Dmel\CG5376 (Uncharacterized protein), Drosophila melanogaster [Q9VCZ7]

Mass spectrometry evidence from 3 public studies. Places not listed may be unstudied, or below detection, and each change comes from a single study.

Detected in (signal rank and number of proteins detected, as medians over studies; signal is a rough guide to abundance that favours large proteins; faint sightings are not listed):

prepupa	no. 1200 of 6900 (1 study)
larva	no. 1800 of 5000 (1 study)

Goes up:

P. entomophila infection (16 h) vs uninfected — dissected guts of adult male Drosophila melanogaster — quantified only in male 16 h infected (n=5)
heterozygous atg2 mutation vs mtDNA mutator alone — whole third instar Drosophila melanogaster larvae — 1.9x (n=4)
heterozygous dilp1 mutation vs mtDNA mutator alone — whole third instar Drosophila melanogaster larvae — 2.1x (n=4)
heterozygous tim14 mutation vs mtDNA mutator alone — whole third instar Drosophila melanogaster larvae — 2.1x (n=4)

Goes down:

POLγ exonuclease-deficient mtDNA mutator vs tamas wild-type control — whole third instar Drosophila melanogaster larvae — 1.9x (n=4)